**RPT1, 26S proteasome regulatory subunit 7 homolog in Saccharomyces cerevisiae**

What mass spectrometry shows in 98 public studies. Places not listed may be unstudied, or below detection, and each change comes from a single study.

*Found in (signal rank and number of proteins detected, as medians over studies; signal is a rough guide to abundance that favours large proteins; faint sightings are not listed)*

- meiotic cells [rank 320 of 2600 (1 study)]
- cultured cells [rank 490 of 2900 (88 studies, middle half 400 to 580)]
- colonies [rank 750 of 2500 (1 study)]

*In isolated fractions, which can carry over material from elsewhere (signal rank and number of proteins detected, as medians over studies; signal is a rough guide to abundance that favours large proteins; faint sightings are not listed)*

- cultured cells, ribosomes [rank 270 of 1900 (1 study)]
- cultured cells, carbonate-washed membranes [rank 410 of 2900 (1 study)]
- cultured cells, nucleus [rank 480 of 3400 (2 studies, 210 to 760)]
- cultured cells, crude membranes [rank 590 of 3500 (1 study)]
- cultured cells, cytosol [rank 520 of 2600 (1 study)]
- cultured cells, insoluble fraction [rank 630 of 3000 (2 studies, 580 to 680)]
- cultured cells, soluble fraction [rank 550 of 2200 (2 studies, 470 to 630)]
- cultured cells, chromatin [rank 820 of 4600 (1 study)]
- cultured cells, ER membranes, Rtn1 immunoisolation [rank 680 of 2300 (1 study)]
- cultured cells, mitochondria [rank 1100 of 4100 (1 study)]
- cultured cells, 1,000 g pellet [rank 1100 of 3900 (1 study)]

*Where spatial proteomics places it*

- proteasome [yeast cells]

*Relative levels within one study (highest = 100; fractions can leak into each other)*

- fractions of cultured cells: whole 100, carbonate-washed membranes 81, ER membranes, Rtn1 immunoisolation 79, crude membranes 56
- fractions of cultured cells: cytosol 100, 1,000 g pellet 57, 3,000 g pellet 50, 6,000 g pellet 38, down to 78,000 g pellet 26

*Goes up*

- Zeocin vs untreated, in wild-type cells [chromatin fraction of alpha-factor G1-arrested Saccharomyces cerevisiae cells]: 1.4× (n=3)
- 10 h vs 0 h in sporulation medium [diploid SK1 budding yeast cells]: 1.6× (n=3)

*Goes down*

- rpn4 deletion vs wild type, both untreated [wild-type Saccharomyces cerevisiae cells grown in SCD medium]: 1.9× (n=4)

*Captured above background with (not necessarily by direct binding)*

- Lsm1-TAP pull-down vs total extract [TAP-tag purifications from Saccharomyces cerevisiae cells vs total protein extract of Saccharomyces cerevisiae cells]: 16× (n=3)
- wild-type uS5-FTP pull-down vs FTP alone [FTP affinity purifications from Saccharomyces cerevisiae cells]: quantified only in uS5 wild type (n=4)
- Mcm4-GFP pull-down vs untagged control, both untreated [GFP-trap pull-downs from Saccharomyces cerevisiae W303 cells]: 3.9× (n=4)
- Mcm4-GFP pull-down vs untagged control, both with MMS [GFP-trap pull-downs from Saccharomyces cerevisiae W303 cells]: 3.2× (n=3)

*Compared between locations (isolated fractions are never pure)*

- pellet vs supernatant fraction, unstressed [high-speed sedimentation fractions of cross-linked lysate of Saccharomyces cerevisiae cells expressing Myc-tagged Tpk3]: 2.5× lower (n=3)